## Protein content of pilocarpine-stimulated eccrine sweat from healthy human volunteers (1 to 188 of 944)

Sweat was stimulated on the forearm by pilocarpine iontophoresis and collected with a Macroduct device, the same procedure used in the clinical sweat chloride test for cystic fibrosis. The skin was cleaned before collection, and the forearm was chosen because it is rich in eccrine glands and poor in apocrine glands. The proteins were digested and measured by label-free shotgun proteomics.

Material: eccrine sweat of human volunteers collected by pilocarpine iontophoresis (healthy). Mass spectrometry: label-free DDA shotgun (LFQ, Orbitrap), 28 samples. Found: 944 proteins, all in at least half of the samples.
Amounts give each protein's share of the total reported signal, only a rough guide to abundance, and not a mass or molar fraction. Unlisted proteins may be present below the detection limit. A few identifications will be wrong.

- DCD Dermcidin — 18%
- AZGP1 Zinc-alpha-2-glycoprotein — 12%
- PIP Prolactin-inducible protein — 7.5%
- MUCL1 Mucin-like protein 1 — 7%
- CSTA Cystatin-A — 5.7%
- CASP14 Caspase-14 — 4.7%
- PYGM Glycogen phosphorylase, muscle form — 2.6%
- KRT10 Keratin, type I cytoskeletal 10 — 2.1%
- SCGB1D2 Secretoglobin family 1D member 2 — 1.9%
- KRT1 Keratin, type II cytoskeletal 1 — 1.6%
- UBA52/RPS27A/UBB/… Ubiquitin-ribosomal protein eL40 fusion protein — 1.6%
- KRT2 Keratin, type II cytoskeletal 2 epidermal — 1.3%
- KRT14 Keratin, type I cytoskeletal 14 — 1.2%
- FLG Filaggrin — 1.1%
- KRT16 Keratin, type I cytoskeletal 16 — 1%
- GGCT Gamma-glutamylcyclotransferase — 0.9%
- KRT6B Keratin, type II cytoskeletal 6B — 0.83%
- ALB Albumin — 0.81%
- KRT6A Keratin, type II cytoskeletal 6A — 0.79%
- TGM3 Protein-glutamine gamma-glutamyltransferase E — 0.79%
- PYGB Glycogen phosphorylase, brain form — 0.76%
- CLU Clusterin — 0.69%
- PSAP Prosaposin — 0.68%
- KRT17 Keratin, type I cytoskeletal 17 — 0.64%
- KRT19 Keratin, type I cytoskeletal 19 — 0.64%
- KRT15 Keratin, type I cytoskeletal 15 — 0.64%
- TXN Thioredoxin — 0.62%
- CPE Carboxypeptidase E — 0.62%
- KRT77 Keratin, type II cytoskeletal 1b — 0.6%
- DSC1 Desmocollin-1 — 0.56%
- SBSN Suprabasin — 0.43%
- PYGL Glycogen phosphorylase, liver form — 0.43%
- CAT Catalase — 0.41%
- KRT5 Keratin, type II cytoskeletal 5 — 0.4%
- ARG1 Arginase-1 — 0.38%
- GAPDH Glyceraldehyde-3-phosphate dehydrogenase — 0.36%
- SOD1 Superoxide dismutase [Cu-Zn] — 0.34%
- CALML5 Calmodulin-like protein 5 — 0.34%
- CPA4 Carboxypeptidase A4 — 0.33%
- GOLM1 Golgi membrane protein 1 — 0.33%
- VCL Vinculin — 0.29%
- DSG1 Desmoglein-1 — 0.29%
- KRT3 Keratin, type II cytoskeletal 3 — 0.29%
- KRT13 Keratin, type I cytoskeletal 13 — 0.27%
- CTSH Pro-cathepsin H — 0.25%
- ENO1 Alpha-enolase — 0.24%
- KRT9 Keratin, type I cytoskeletal 9 — 0.24%
- LAMP1 Lysosome-associated membrane glycoprotein 1 — 0.23%
- PRR4 Proline-rich protein 4 — 0.23%
- ANXA2/ANXA2P2 Annexin A2 — 0.21%
- KRT4 Keratin, type II cytoskeletal 4 — 0.2%
- FMOD Fibromodulin — 0.19%
- CTSD Cathepsin D — 0.18%
- NUCB1 Nucleobindin-1 — 0.18%
- KRT8 Keratin, type II cytoskeletal 8 — 0.17%
- GGH Gamma-glutamyl hydrolase — 0.17%
- GM2A Ganglioside GM2 activator — 0.16%
- WFDC12 WAP four-disulfide core domain protein 12 — 0.16%
- SERPINB7 Serpin B7 — 0.16%
- ACTG1/ACTB Actin, cytoplasmic 2 — 0.16%
- CST6 Cystatin-M — 0.15%
- TPI1 Triosephosphate isomerase — 0.15%
- KRT79 Keratin, type II cytoskeletal 79 — 0.15%
- FLNA Filamin-A — 0.14%
- PEBP1 Phosphatidylethanolamine-binding protein 1 — 0.14%
- LDHA L-lactate dehydrogenase A chain — 0.14%
- KRT7 Keratin, type II cytoskeletal 7 — 0.14%
- S100A7 Protein S100-A7 — 0.13%
- FLG2 Filaggrin-2 — 0.13%
- KRT84 Keratin, type II cuticular Hb4 — 0.12%
- HSPA1B/HSPA1A Heat shock 70 kDa protein 1B — 0.12%
- DBI Acyl-CoA-binding protein — 0.12%
- FLNB Filamin-B — 0.12%
- SERPINB12 Serpin B12 — 0.12%
- DSP Desmoplakin — 0.12%
- PRDX1 Peroxiredoxin-1 — 0.11%
- PDCD6IP Programmed cell death 6-interacting protein — 0.1%
- KLK11 Kallikrein-11 — 0.1%
- GSN Gelsolin — 0.1%
- SERPINB3 Serpin B3 — 0.099%
- CD59 CD59 glycoprotein — 0.099%
- KLK7 Kallikrein-7 — 0.098%, detected in 27 of 28
- HSPA8 Heat shock cognate 71 kDa protein — 0.098%
- BLMH Bleomycin hydrolase — 0.097%
- PKM Pyruvate kinase PKM — 0.097%
- SERPINB8 Serpin B8 — 0.097%
- PARK7 Parkinson disease protein 7 — 0.097%
- HSPA2 Heat shock-related 70 kDa protein 2 — 0.096%
- CDSN Corneodesmosin — 0.094%
- LY6D Lymphocyte antigen 6D — 0.089%, detected in 27 of 28
- ALDOA Fructose-bisphosphate aldolase A — 0.089%
- PPIA Peptidyl-prolyl cis-trans isomerase A — 0.087%
- CAPN1 Calpain-1 catalytic subunit — 0.086%
- DMKN Dermokine — 0.083%
- CTSB Cathepsin B — 0.083%
- SELENBP1 Methanethiol oxidase — 0.076%
- PGK1 Phosphoglycerate kinase 1 — 0.075%
- PRDX2 Peroxiredoxin-2 — 0.075%
- SPINK5 Serine protease inhibitor Kazal-type 5 — 0.074%
- SERPINB4 Serpin B4 — 0.073%
- PSMA7 Proteasome subunit alpha type-7 — 0.071%
- LFNG Beta-1,3-N-acetylglucosaminyltransferase lunatic fringe — 0.071%
- SERPINA12 Serpin A12 — 0.07%
- SERPINB1 Leukocyte elastase inhibitor — 0.069%
- A2ML1 Alpha-2-macroglobulin-like protein 1 — 0.069%
- HEXB Beta-hexosaminidase subunit beta — 0.067%
- NPC2 NPC intracellular cholesterol transporter 2 — 0.065%
- TALDO1 Transaldolase — 0.064%
- GSS Glutathione synthetase — 0.064%
- LGALS3BP Galectin-3-binding protein — 0.064%
- LGALS3 Galectin-3 — 0.063%
- IL36G Interleukin-36 gamma — 0.063%
- GSTP1 Glutathione S-transferase P — 0.061%
- RNASE7 Ribonuclease 7 — 0.06%
- CPM Carboxypeptidase M — 0.059%
- MYH9 Myosin-9 — 0.058%
- IGHG1 Immunoglobulin gamma-1 heavy chain — 0.056%
- LYPD3 Ly6/PLAUR domain-containing protein 3 — 0.056%
- YWHAE 14-3-3 protein epsilon — 0.056%
- DSC3 Desmocollin-3 — 0.056%
- ATRN Attractin — 0.055%
- DNASE2 Deoxyribonuclease-2-alpha — 0.055%
- TGM1 Protein-glutamine gamma-glutamyltransferase K — 0.054%
- THBS1 Thrombospondin-1 — 0.053%
- ARHGDIB Rho GDP-dissociation inhibitor 2 — 0.052%, detected in 26 of 28
- KLK8 Kallikrein-8 — 0.05%
- CALM3/CALM2/CALM1 Calmodulin-3 — 0.049%
- CTSA Lysosomal protective protein — 0.049%
- FABP5 Fatty acid-binding protein 5 — 0.047%
- NUCB2 Nucleobindin-2 — 0.045%
- HSPA5 Endoplasmic reticulum chaperone BiP — 0.045%
- DAG1 Dystroglycan 1 — 0.045%
- ANXA5 Annexin A5 — 0.045%
- IGHG3 Immunoglobulin heavy constant gamma 3 — 0.044%
- MELTF Melanotransferrin — 0.043%
- QSOX1 Sulfhydryl oxidase 1 — 0.043%
- GPI Glucose-6-phosphate isomerase — 0.042%
- MDH1 Malate dehydrogenase, cytoplasmic — 0.042%
- GOT1 Aspartate aminotransferase, cytoplasmic — 0.041%
- HSP90AA1 Heat shock protein HSP 90-alpha — 0.041%
- MYH14 Myosin-14 — 0.041%
- HSP90AB1 Heat shock protein HSP 90-beta — 0.04%
- YWHAZ 14-3-3 protein zeta/delta — 0.04%
- ANXA11 Annexin A11 — 0.039%
- NUTF2 Nuclear transport factor 2 — 0.039%
- SDF4 45 kDa calcium-binding protein — 0.038%
- ALDH9A1 4-trimethylaminobutyraldehyde dehydrogenase — 0.038%
- NEU2 Sialidase-2 — 0.037%
- PSMA5 Proteasome subunit alpha type-5 — 0.037%
- SERPINB6 Serpin B6 — 0.037%
- C11orf54 Ester hydrolase C11orf54 — 0.036%
- S100A9 Protein S100-A9 — 0.036%
- GRN Progranulin — 0.035%
- NPM1 Nucleophosmin — 0.034%, detected in 27 of 28
- CTBS Di-N-acetylchitobiase — 0.034%
- IDS Iduronate 2-sulfatase — 0.033%
- CALML3 Calmodulin-like protein 3 — 0.033%
- IGHG2 Immunoglobulin heavy constant gamma 2 — 0.033%
- NUDT5 ADP-sugar pyrophosphatase — 0.033%
- COPB2 Coatomer subunit beta' — 0.033%
- SERPINB13 Serpin B13 — 0.033%
- EIF6 Eukaryotic translation initiation factor 6 — 0.033%
- OBP2B Odorant-binding protein 2b — 0.033%
- PLBD2 Putative phospholipase B-like 2 — 0.032%
- YWHAB 14-3-3 protein beta/alpha — 0.031%
- S100A8 Protein S100-A8 — 0.031%
- SFN 14-3-3 protein sigma — 0.031%
- GNS N-acetylglucosamine-6-sulfatase — 0.029%
- YWHAG 14-3-3 protein gamma — 0.029%
- CANT1 Soluble calcium-activated nucleotidase 1 — 0.029%
- EEF1A1/EEF1A1P5/EEF1A2 Elongation factor 1-alpha 1 — 0.028%
- IGHG4 Immunoglobulin heavy constant gamma 4 — 0.028%
- GLRX Glutaredoxin-1 — 0.028%
- GALNT7 N-acetylgalactosaminyltransferase 7 — 0.028%
- PSMB7 Proteasome subunit beta type-7 — 0.027%
- IGKC Immunoglobulin kappa constant — 0.027%
- CSTB Cystatin-B — 0.026%
- P4HB Protein disulfide-isomerase — 0.026%
- STK4 Serine/threonine-protein kinase 4 — 0.026%
- B2M Beta-2-microglobulin — 0.026%, detected in 26 of 28
- HAL Histidine ammonia-lyase — 0.026%
- DTD1 D-aminoacyl-tRNA deacylase 1 — 0.025%
- YWHAH 14-3-3 protein eta — 0.025%
- YWHAQ 14-3-3 protein theta — 0.025%
- IDH1 Isocitrate dehydrogenase [NADP] cytoplasmic — 0.025%
- FASN Fatty acid synthase — 0.025%
- LAMP2 Lysosome-associated membrane glycoprotein 2 — 0.025%
- PSMA1 Proteasome subunit alpha type-1 — 0.024%

Dermcidin, an antimicrobial peptide secreted by eccrine glands, leads the list, followed by other known sweat proteins such as zinc-alpha-2-glycoprotein, prolactin-inducible protein and mucin-like protein 1. Epidermal keratins, filaggrin and caspase-14 are also prominent because the sweat passes over the skin surface and picks up material from the stratum corneum.